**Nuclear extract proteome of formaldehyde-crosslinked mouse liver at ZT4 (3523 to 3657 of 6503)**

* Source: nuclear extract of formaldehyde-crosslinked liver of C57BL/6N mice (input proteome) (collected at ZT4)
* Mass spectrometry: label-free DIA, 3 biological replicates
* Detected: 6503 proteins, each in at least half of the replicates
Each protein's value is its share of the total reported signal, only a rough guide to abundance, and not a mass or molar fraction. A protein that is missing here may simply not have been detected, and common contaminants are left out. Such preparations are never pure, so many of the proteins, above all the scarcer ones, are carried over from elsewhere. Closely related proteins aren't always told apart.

{"Gene": "Brox", "Description": "BRO1 domain-containing protein BROX", "Amount (ppm)": 17, "Detected in": "3/3", "Known location": "nucleus"}
{"Gene": "Eif4e2", "Description": "Eukaryotic translation initiation factor 4E type 2", "Amount (ppm)": 17, "Detected in": "3/3", "Known location": "cytoplasm and p-body"}
{"Gene": "Bmp2k", "Description": "BMP-2-inducible protein kinase", "Amount (ppm)": 17, "Detected in": "3/3", "Known location": "nucleus"}
{"Gene": "Lamc1", "Description": "Laminin subunit gamma-1", "Amount (ppm)": 17, "Detected in": "3/3", "Known location": "secreted and extracellular space"}
{"Gene": "Vps16", "Description": "Vacuolar protein sorting-associated protein 16 homolog", "Amount (ppm)": 17, "Detected in": "3/3", "Known location": "late endosome membrane and lysosome"}
{"Gene": "Cog4", "Description": "Conserved oligomeric Golgi complex subunit 4", "Amount (ppm)": 17, "Detected in": "3/3", "Known location": "cytoplasm and cytosol"}
{"Gene": "Mapre3", "Description": "Microtubule-associated protein RP/EB family member 3", "Amount (ppm)": 17, "Detected in": "3/3", "Known location": "cytoplasm and cytoskeleton"}
{"Gene": "Pip4k2c", "Description": "Phosphatidylinositol 5-phosphate 4-kinase type-2 gamma", "Amount (ppm)": 17, "Detected in": "3/3", "Known location": "endoplasmic reticulum and cytoplasm"}
{"Gene": "Pgp", "Description": "Glycerol-3-phosphate phosphatase", "Amount (ppm)": 17, "Detected in": "3/3", "Known location": ""}
{"Gene": "Myo9b", "Description": "Unconventional myosin-IXb", "Amount (ppm)": 17, "Detected in": "3/3", "Known location": "cytoplasm and cell cortex"}
{"Gene": "Ccdc86", "Description": "Coiled-coil domain-containing protein 86", "Amount (ppm)": 17, "Detected in": "3/3", "Known location": "nucleus and chromosome"}
{"Gene": "Rmnd5a", "Description": "E3 ubiquitin-protein ligase RMND5A", "Amount (ppm)": 17, "Detected in": "3/3", "Known location": "nucleus and nucleoplasm"}
{"Gene": "Q3TQI7", "Description": "Splicing factor C9orf78 homolog", "Amount (ppm)": 17, "Detected in": "3/3", "Known location": "nucleus and chromosome"}
{"Gene": "Prpsap2", "Description": "Phosphoribosyl pyrophosphate synthase-associated protein 2", "Amount (ppm)": 17, "Detected in": "3/3", "Known location": ""}
{"Gene": "Lars2", "Description": "Probable leucine--tRNA ligase, mitochondrial", "Amount (ppm)": 17, "Detected in": "3/3", "Known location": "mitochondrion"}
{"Gene": "Clic3", "Description": "Chloride intracellular channel protein 3", "Amount (ppm)": 17, "Detected in": "3/3", "Known location": "nucleus and membrane"}
{"Gene": "Celf2", "Description": "CUGBP Elav-like family member 2", "Amount (ppm)": 17, "Detected in": "3/3", "Known location": "nucleus and cytoplasm"}
{"Gene": "Ddhd2", "Description": "Triacylglycerol hydrolase DDHD2", "Amount (ppm)": 17, "Detected in": "3/3", "Known location": "cytoplasm and cytosol"}
{"Gene": "Poglut1", "Description": "Protein O-glucosyltransferase 1", "Amount (ppm)": 17, "Detected in": "3/3", "Known location": "endoplasmic reticulum"}
{"Gene": "Pafah1b3", "Description": "Platelet-activating factor acetylhydrolase IB subunit alpha1", "Amount (ppm)": 17, "Detected in": "3/3", "Known location": "cytoplasm"}
{"Gene": "Fbxl8", "Description": "F-box/LRR-repeat protein 8", "Amount (ppm)": 17, "Detected in": "3/3", "Known location": ""}
{"Gene": "Dnajc24", "Description": "DnaJ homolog subfamily C member 24", "Amount (ppm)": 17, "Detected in": "3/3", "Known location": "cytoplasm and cytoskeleton"}
{"Gene": "Dnajb6", "Description": "DnaJ homolog subfamily B member 6", "Amount (ppm)": 17, "Detected in": "3/3", "Known location": "cytoplasm and perinuclear region"}
{"Gene": "Pbrm1", "Description": "Protein polybromo-1", "Amount (ppm)": 17, "Detected in": "3/3", "Known location": "nucleus"}
{"Gene": "Diaph2", "Description": "Protein diaphanous homolog 2", "Amount (ppm)": 17, "Detected in": "3/3", "Known location": ""}
{"Gene": "Znf148", "Description": "Zinc finger protein 148", "Amount (ppm)": 17, "Detected in": "3/3", "Known location": "nucleus"}
{"Gene": "Foxk1", "Description": "Forkhead box protein K1", "Amount (ppm)": 17, "Detected in": "3/3", "Known location": "nucleus and cytoplasm"}
{"Gene": "Gm42715", "Description": "Isoform of A0A087WQ44, Snf2-related CREBBP activator protein", "Amount (ppm)": 17, "Detected in": "3/3", "Known location": ""}
{"Gene": "Mul1", "Description": "Mitochondrial ubiquitin ligase activator of NFKB 1", "Amount (ppm)": 17, "Detected in": "3/3", "Known location": "mitochondrion and peroxisome"}
{"Gene": "Adgrf5", "Description": "Adhesion G protein-coupled receptor F5", "Amount (ppm)": 17, "Detected in": "3/3", "Known location": "cell membrane"}
{"Gene": "Gnb1", "Description": "Guanine nucleotide-binding protein G(I)/G(S)/G(T) subunit beta-1", "Amount (ppm)": 17, "Detected in": "3/3", "Known location": ""}
{"Gene": "Bysl", "Description": "Bystin", "Amount (ppm)": 17, "Detected in": "3/3", "Known location": "cytoplasm and nucleus"}
{"Gene": "Pum2", "Description": "Pumilio homolog 2", "Amount (ppm)": 17, "Detected in": "3/3", "Known location": "cytoplasm and cytoplasmic granule"}
{"Gene": "Rab3gap1", "Description": "Rab3 GTPase-activating protein catalytic subunit", "Amount (ppm)": 17, "Detected in": "3/3", "Known location": "cytoplasm and endoplasmic reticulum"}
{"Gene": "Lyrm7", "Description": "Complex III assembly factor LYRM7", "Amount (ppm)": 17, "Detected in": "3/3", "Known location": "mitochondrion"}
{"Gene": "Eef2k", "Description": "Eukaryotic elongation factor 2 kinase", "Amount (ppm)": 17, "Detected in": "3/3", "Known location": ""}
{"Gene": "Xpot", "Description": "Exportin-T", "Amount (ppm)": 17, "Detected in": "3/3", "Known location": "nucleus and cytoplasm"}
{"Gene": "Ate1", "Description": "Arginyl-tRNA--protein transferase 1", "Amount (ppm)": 17, "Detected in": "3/3", "Known location": "nucleus and cytoplasm"}
{"Gene": "Ece1", "Description": "Endothelin-converting enzyme 1", "Amount (ppm)": 17, "Detected in": "3/3", "Known location": "cell membrane"}
{"Gene": "Sugp1", "Description": "SURP and G-patch domain-containing protein 1", "Amount (ppm)": 17, "Detected in": "3/3", "Known location": "nucleus"}
{"Gene": "Myh11", "Description": "Myosin-11", "Amount (ppm)": 17, "Detected in": "3/3", "Known location": "melanosome and cytoplasm"}
{"Gene": "Adck5", "Description": "Uncharacterized aarF domain-containing protein kinase 5", "Amount (ppm)": 17, "Detected in": "3/3", "Known location": "membrane"}
{"Gene": "Oard1", "Description": "ADP-ribose glycohydrolase OARD1", "Amount (ppm)": 17, "Detected in": "3/3", "Known location": "nucleus and nucleoplasm"}
{"Gene": "Acsl4", "Description": "Long-chain-fatty-acid--CoA ligase 4", "Amount (ppm)": 17, "Detected in": "3/3", "Known location": "mitochondrion and peroxisome"}
{"Gene": "Dido1", "Description": "Death-inducer obliterator 1", "Amount (ppm)": 17, "Detected in": "3/3", "Known location": "cytoplasm and nucleus"}
{"Gene": "Dmac2l", "Description": "ATP synthase subunit s, mitochondrial", "Amount (ppm)": 17, "Detected in": "3/3", "Known location": "mitochondrion"}
{"Gene": "Dhx29", "Description": "ATP-dependent RNA helicase DHX29", "Amount (ppm)": 17, "Detected in": "3/3", "Known location": "cytoplasm"}
{"Gene": "Arhgap24", "Description": "Rho GTPase-activating protein 24", "Amount (ppm)": 17, "Detected in": "2/3", "Known location": "cytoplasm and cytoskeleton"}
{"Gene": "Lig3", "Description": "DNA ligase 3", "Amount (ppm)": 17, "Detected in": "3/3", "Known location": "nucleus"}
{"Gene": "Grwd1", "Description": "Glutamate-rich WD repeat-containing protein 1", "Amount (ppm)": 17, "Detected in": "3/3", "Known location": "nucleus and nucleolus"}
{"Gene": "Tsr1", "Description": "Pre-rRNA-processing protein TSR1 homolog", "Amount (ppm)": 17, "Detected in": "3/3", "Known location": "nucleus and nucleolus"}
{"Gene": "Phf2", "Description": "Lysine-specific demethylase PHF2", "Amount (ppm)": 17, "Detected in": "3/3", "Known location": "nucleus and nucleolus"}
{"Gene": "Ngdn", "Description": "Neuroguidin", "Amount (ppm)": 17, "Detected in": "3/3", "Known location": "nucleus and nucleolus"}
{"Gene": "Smad5", "Description": "Mothers against decapentaplegic homolog 5", "Amount (ppm)": 16, "Detected in": "3/3", "Known location": "cytoplasm and nucleus"}
{"Gene": "Ctdspl2", "Description": "CTD small phosphatase-like protein 2", "Amount (ppm)": 16, "Detected in": "3/3", "Known location": ""}
{"Gene": "Vps28", "Description": "Vacuolar protein sorting-associated protein 28 homolog", "Amount (ppm)": 16, "Detected in": "3/3", "Known location": "cell membrane and late endosome membrane"}
{"Gene": "Sdsl", "Description": "Serine dehydratase-like", "Amount (ppm)": 16, "Detected in": "3/3", "Known location": ""}
{"Gene": "Mospd2", "Description": "Motile sperm domain-containing protein 2", "Amount (ppm)": 16, "Detected in": "3/3", "Known location": "endoplasmic reticulum"}
{"Gene": "Cdh5", "Description": "Cadherin-5", "Amount (ppm)": 16, "Detected in": "3/3", "Known location": "cell junction and adherens junction"}
{"Gene": "Dnajc9", "Description": "DnaJ homolog subfamily C member 9", "Amount (ppm)": 16, "Detected in": "3/3", "Known location": "nucleus and cytoplasm"}
{"Gene": "Zscan26", "Description": "Zinc finger and SCAN domain-containing protein 26", "Amount (ppm)": 16, "Detected in": "3/3", "Known location": "nucleus"}
{"Gene": "Bloc1s6", "Description": "Biogenesis of lysosome-related organelles complex 1 subunit 6", "Amount (ppm)": 16, "Detected in": "3/3", "Known location": "cytoplasm and membrane"}
{"Gene": "Vps52", "Description": "Vacuolar protein sorting-associated protein 52 homolog", "Amount (ppm)": 16, "Detected in": "3/3", "Known location": "Golgi and endosome membrane"}
{"Gene": "Rap2c", "Description": "Ras-related protein Rap-2c", "Amount (ppm)": 16, "Detected in": "3/3", "Known location": "cytoplasm and recycling endosome membrane"}
{"Gene": "Pard6b", "Description": "Partitioning defective 6 homolog beta", "Amount (ppm)": 16, "Detected in": "3/3", "Known location": "cytoplasm and cell membrane"}
{"Gene": "Osbpl11", "Description": "Oxysterol-binding protein-related protein 11", "Amount (ppm)": 16, "Detected in": "3/3", "Known location": "late endosome membrane and Golgi"}
{"Gene": "Exoc2", "Description": "Exocyst complex component 2", "Amount (ppm)": 16, "Detected in": "3/3", "Known location": "midbody and midbody ring"}
{"Gene": "Pde3b", "Description": "cGMP-inhibited 3',5'-cyclic phosphodiesterase 3B", "Amount (ppm)": 16, "Detected in": "3/3", "Known location": "membrane"}
{"Gene": "Pptc7", "Description": "Protein phosphatase PTC7 homolog", "Amount (ppm)": 16, "Detected in": "3/3", "Known location": "mitochondrion"}
{"Gene": "Exosc10", "Description": "Exosome complex component 10", "Amount (ppm)": 16, "Detected in": "3/3", "Known location": "cytoplasm and nucleus"}
{"Gene": "Kif1b", "Description": "Kinesin-like protein KIF1B", "Amount (ppm)": 16, "Detected in": "3/3", "Known location": "cytoplasm and cytoskeleton"}
{"Gene": "Elp2", "Description": "Elongator complex protein 2", "Amount (ppm)": 16, "Detected in": "3/3", "Known location": "cytoplasm and nucleus"}
{"Gene": "Mgat1", "Description": "Alpha-1,3-mannosyl-glycoprotein 2-beta-N-acetylglucosaminyltransferase", "Amount (ppm)": 16, "Detected in": "3/3", "Known location": "Golgi and cytoplasm"}
{"Gene": "Alkbh5", "Description": "RNA demethylase ALKBH5", "Amount (ppm)": 16, "Detected in": "3/3", "Known location": "nucleus"}
{"Gene": "Fnbp1", "Description": "Formin-binding protein 1", "Amount (ppm)": 16, "Detected in": "2/3", "Known location": "cytoplasm and cytoskeleton"}
{"Gene": "Abhd4", "Description": "(Lyso)-N-acylphosphatidylethanolamine lipase", "Amount (ppm)": 16, "Detected in": "3/3", "Known location": ""}
{"Gene": "Ppp4c", "Description": "Serine/threonine-protein phosphatase 4 catalytic subunit", "Amount (ppm)": 16, "Detected in": "3/3", "Known location": "cytoplasm and nucleus"}
{"Gene": "Pck2", "Description": "Phosphoenolpyruvate carboxykinase [GTP], mitochondrial", "Amount (ppm)": 16, "Detected in": "3/3", "Known location": "mitochondrion"}
{"Gene": "Patj", "Description": "InaD-like protein", "Amount (ppm)": 16, "Detected in": "3/3", "Known location": "cell junction and tight junction"}
{"Gene": "Letmd1", "Description": "LETM1 domain-containing protein 1", "Amount (ppm)": 16, "Detected in": "3/3", "Known location": "mitochondrion and nucleus"}
{"Gene": "Nqo1", "Description": "NAD(P)H dehydrogenase [quinone] 1", "Amount (ppm)": 16, "Detected in": "3/3", "Known location": "cytoplasm and cytosol"}
{"Gene": "Anxa1", "Description": "Annexin A1", "Amount (ppm)": 16, "Detected in": "3/3", "Known location": "nucleus and cytoplasm"}
{"Gene": "Hbs1l", "Description": "HBS1-like protein", "Amount (ppm)": 16, "Detected in": "3/3", "Known location": "cytoplasm"}
{"Gene": "Cc2d1b", "Description": "Coiled-coil and C2 domain-containing protein 1B", "Amount (ppm)": 16, "Detected in": "3/3", "Known location": "nucleus"}
{"Gene": "Eif2d", "Description": "Eukaryotic translation initiation factor 2D", "Amount (ppm)": 16, "Detected in": "3/3", "Known location": "cytoplasm"}
{"Gene": "Kyat1", "Description": "Kynurenine--oxoglutarate transaminase 1", "Amount (ppm)": 16, "Detected in": "3/3", "Known location": "cytoplasm and cytosol"}
{"Gene": "Anapc2", "Description": "Anaphase-promoting complex subunit 2", "Amount (ppm)": 16, "Detected in": "3/3", "Known location": ""}
{"Gene": "Herc1", "Description": "HECT and RLD domain containing E3 ubiquitin protein ligase family member 1", "Amount (ppm)": 16, "Detected in": "3/3", "Known location": ""}
{"Gene": "Sipa1l1", "Description": "Signal-induced proliferation-associated 1-like protein 1", "Amount (ppm)": 16, "Detected in": "3/3", "Known location": "cytoplasm and cytoskeleton"}
{"Gene": "Hkdc1", "Description": "Hexokinase HKDC1", "Amount (ppm)": 16, "Detected in": "3/3", "Known location": "cytoplasm and mitochondrion"}
{"Gene": "Map1lc3b", "Description": "Microtubule-associated protein 1 light chain 3 beta", "Amount (ppm)": 16, "Detected in": "3/3", "Known location": "cytoplasmic vesicle and autophagosome membrane"}
{"Gene": "Ndufa11", "Description": "NADH dehydrogenase [ubiquinone] 1 alpha subcomplex subunit 11", "Amount (ppm)": 16, "Detected in": "3/3", "Known location": "mitochondrion"}
{"Gene": "Mrps30", "Description": "Large ribosomal subunit protein mL65", "Amount (ppm)": 16, "Detected in": "3/3", "Known location": "mitochondrion"}
{"Gene": "Adpgk", "Description": "ADP-dependent glucokinase", "Amount (ppm)": 16, "Detected in": "3/3", "Known location": "secreted"}
{"Gene": "Psmd10", "Description": "26S proteasome non-ATPase regulatory subunit 10", "Amount (ppm)": 16, "Detected in": "3/3", "Known location": "cytoplasm and nucleus"}
{"Gene": "Mphosph8", "Description": "M-phase phosphoprotein 8", "Amount (ppm)": 16, "Detected in": "3/3", "Known location": "nucleus and chromosome"}
{"Gene": "Tdrd3", "Description": "Tudor domain-containing protein 3", "Amount (ppm)": 16, "Detected in": "3/3", "Known location": "cytoplasm and nucleus"}
{"Gene": "Taf7", "Description": "Transcription initiation factor TFIID subunit 7", "Amount (ppm)": 16, "Detected in": "3/3", "Known location": "nucleus"}
{"Gene": "Ampd2", "Description": "AMP deaminase 2", "Amount (ppm)": 16, "Detected in": "3/3", "Known location": ""}
{"Gene": "Ang", "Description": "Angiogenin", "Amount (ppm)": 16, "Detected in": "3/3", "Known location": "secreted and nucleus"}
{"Gene": "Zmpste24", "Description": "CAAX prenyl protease 1 homolog", "Amount (ppm)": 16, "Detected in": "3/3", "Known location": "endoplasmic reticulum and nucleus"}
{"Gene": "Gpatch8", "Description": "G patch domain-containing protein 8", "Amount (ppm)": 16, "Detected in": "3/3", "Known location": ""}
{"Gene": "Smad4", "Description": "Mothers against decapentaplegic homolog 4", "Amount (ppm)": 16, "Detected in": "3/3", "Known location": "cytoplasm and nucleus"}
{"Gene": "Cyb5r1", "Description": "NADH-cytochrome b5 reductase 1", "Amount (ppm)": 16, "Detected in": "3/3", "Known location": "membrane"}
{"Gene": "Wdr11", "Description": "WD repeat-containing protein 11", "Amount (ppm)": 16, "Detected in": "3/3", "Known location": "cytoplasm and cytoskeleton"}
{"Gene": "Shroom1", "Description": "Protein Shroom1", "Amount (ppm)": 16, "Detected in": "3/3", "Known location": "cytoplasm and cytoskeleton"}
{"Gene": "Ggact", "Description": "Gamma-glutamylaminecyclotransferase", "Amount (ppm)": 16, "Detected in": "3/3", "Known location": ""}
{"Gene": "Rbx1", "Description": "E3 ubiquitin-protein ligase RBX1", "Amount (ppm)": 16, "Detected in": "3/3", "Known location": "cytoplasm and nucleus"}
{"Gene": "Ilvbl", "Description": "2-hydroxyacyl-CoA lyase 2", "Amount (ppm)": 16, "Detected in": "3/3", "Known location": "endoplasmic reticulum"}
{"Gene": "Smpd4", "Description": "Sphingomyelin phosphodiesterase 4", "Amount (ppm)": 16, "Detected in": "3/3", "Known location": "endoplasmic reticulum and Golgi"}
{"Gene": "C8g", "Description": "Complement component C8 gamma chain", "Amount (ppm)": 16, "Detected in": "3/3", "Known location": "secreted and target cell membrane"}
{"Gene": "Cyp3a41a", "Description": "Cytochrome P450 3A41", "Amount (ppm)": 16, "Detected in": "3/3", "Known location": "endoplasmic reticulum and microsome membrane"}
{"Gene": "Fxr2", "Description": "RNA-binding protein FXR2", "Amount (ppm)": 16, "Detected in": "3/3", "Known location": "cytoplasm and cytoplasmic ribonucleoprotein granule"}
{"Gene": "Sh3d19", "Description": "SH3 domain-containing protein 19", "Amount (ppm)": 16, "Detected in": "3/3", "Known location": "cytoplasm"}
{"Gene": "Agps", "Description": "Alkyldihydroxyacetonephosphate synthase, peroxisomal", "Amount (ppm)": 16, "Detected in": "2/3", "Known location": "peroxisome"}
{"Gene": "Rpf2", "Description": "Ribosome production factor 2 homolog", "Amount (ppm)": 16, "Detected in": "3/3", "Known location": "nucleus and nucleolus"}
{"Gene": "Nptn", "Description": "Neuroplastin", "Amount (ppm)": 16, "Detected in": "3/3", "Known location": "cell membrane and postsynaptic density"}
{"Gene": "Prxl2a", "Description": "Peroxiredoxin-like 2A", "Amount (ppm)": 16, "Detected in": "3/3", "Known location": "cytoplasm and secreted"}
{"Gene": "Inpp1", "Description": "Inositol polyphosphate 1-phosphatase", "Amount (ppm)": 16, "Detected in": "3/3", "Known location": ""}
{"Gene": "Itsn2", "Description": "Intersectin-2", "Amount (ppm)": 16, "Detected in": "3/3", "Known location": "cytoplasm"}
{"Gene": "Leng1", "Description": "Leukocyte receptor cluster member 1 homolog", "Amount (ppm)": 16, "Detected in": "3/3", "Known location": ""}
{"Gene": "Nmt2", "Description": "Glycylpeptide N-tetradecanoyltransferase 2", "Amount (ppm)": 16, "Detected in": "3/3", "Known location": "cytoplasm and membrane"}
{"Gene": "Ubxn2b", "Description": "UBX domain-containing protein 2B", "Amount (ppm)": 16, "Detected in": "3/3", "Known location": "nucleus and cytoplasm"}
{"Gene": "Kidins220", "Description": "Isoform of E9Q9B7, Kinase D-interacting substrate 220", "Amount (ppm)": 16, "Detected in": "3/3", "Known location": ""}
{"Gene": "Coa3", "Description": "Cytochrome c oxidase assembly factor 3 homolog, mitochondrial", "Amount (ppm)": 16, "Detected in": "3/3", "Known location": "mitochondrion"}
{"Gene": "Chmp3", "Description": "Charged multivesicular body protein 3", "Amount (ppm)": 16, "Detected in": "3/3", "Known location": "cytoplasm and cytosol"}
{"Gene": "Ythdc1", "Description": "YTH domain-containing protein 1", "Amount (ppm)": 16, "Detected in": "3/3", "Known location": "nucleus"}
{"Gene": "Mrpl20", "Description": "Large ribosomal subunit protein bL20m", "Amount (ppm)": 16, "Detected in": "3/3", "Known location": "mitochondrion"}
{"Gene": "Cmtr1", "Description": "Cap-specific mRNA (nucleoside-2'-O-)-methyltransferase 1", "Amount (ppm)": 16, "Detected in": "3/3", "Known location": "nucleus"}
{"Gene": "Lamtor4", "Description": "Ragulator complex protein LAMTOR4", "Amount (ppm)": 16, "Detected in": "3/3", "Known location": "lysosome"}
{"Gene": "Mtres1", "Description": "Mitochondrial transcription rescue factor 1", "Amount (ppm)": 16, "Detected in": "3/3", "Known location": "mitochondrion"}
{"Gene": "Bcs1l", "Description": "Mitochondrial chaperone BCS1", "Amount (ppm)": 16, "Detected in": "3/3", "Known location": "mitochondrion"}
{"Gene": "Hspbp1", "Description": "Hsp70-binding protein 1", "Amount (ppm)": 16, "Detected in": "3/3", "Known location": ""}
{"Gene": "Slc26a1", "Description": "Sulfate anion transporter 1", "Amount (ppm)": 16, "Detected in": "3/3", "Known location": "cell membrane and basolateral cell membrane"}
{"Gene": "Tmem256", "Description": "Transmembrane protein 256", "Amount (ppm)": 16, "Detected in": "3/3", "Known location": "membrane"}